**Mus musculus Usp26 Ubiquitin carboxyl-terminal hydrolase 26**

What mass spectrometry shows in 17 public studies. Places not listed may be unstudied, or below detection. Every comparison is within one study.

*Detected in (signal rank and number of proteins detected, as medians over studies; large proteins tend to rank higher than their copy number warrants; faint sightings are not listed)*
  spermatocytes [rank 480 of 7000 (1 study)]
  spermatogonia [rank 480 of 5900 (2 studies, 470 to 500)]
  gastruloids [rank 1200 of 5000 (1 study)]
  testis [rank 2300 of 7800 (4 studies, 2000 to 3700)]
  embryonic stem cells [rank 2700 of 4600 (5 studies, 1100 to 3200)]
  round spermatids [rank 3500 of 6100 (2 studies, 3300 to 3700)]
  NIH-3T3 cells [rank 4500 of 6800 (1 study)]

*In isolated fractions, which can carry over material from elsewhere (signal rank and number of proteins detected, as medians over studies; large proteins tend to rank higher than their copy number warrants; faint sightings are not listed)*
  leptotene/zygotene spermatocytes, chromatin [rank 410 of 1700 (1 study)]

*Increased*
  mouse E14Tg2a embryonic stem cells | serum/LIF steady state vs 2iL ground state | quantified only in SL steady state (n=3)
  mouse E14Tg2a embryonic stem cells | epiblast-like stem cells (72 h) vs 2iL ground state | quantified only in EpiLSC (n=3)
  mouse E14Tg2a embryonic stem cells | 2iL to serum/LIF for 3 days vs 2iL | quantified only in SL day 3 (n=3)
  mouse E14Tg2a embryonic stem cells | 2iL to serum/LIF for 7 days vs 2iL | quantified only in SL day 7 (n=3)
  female 1.8 XX mouse embryonic stem cells | Klhl13 and Dusp9 heterozygous deletion vs XX wild type | 2-fold (n=6)
  sorted male germ cells from mouse testis | round spermatids vs late diplotene spermatocytes | 15-fold (n=3)
  testes of adult mice | Mov10l1 conditional knockout vs littermate control | 1.7-fold (n=5)

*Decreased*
  female 1.8 XX mouse embryonic stem cells | XO vs XX wild type | 1.7-fold (n=6)
  46C mouse embryonic stem cells | 2i + LIF medium vs serum + LIF medium | 2.9-fold (n=2)
  mouse embryonic stem cell-derived gastruloids | 96 h vs 0 h | 1.8-fold (n=3)
  mouse embryonic stem cell-derived gastruloids | 120 h vs 0 h | 2.8-fold (n=3)
  mouse embryonic stem cell-derived gastruloids | 72 h vs 0 h | 2.2-fold (n=3)
  sorted male germ cells from mouse testis | early diplotene vs late pachytene spermatocytes | 3.6-fold (n=3)

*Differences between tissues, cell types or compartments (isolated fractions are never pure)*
  FACS-sorted cells from mouse embryonic stem cell-derived gastruloids | BFP-positive vs reporter-negative cells | 5.8-fold higher (n=3)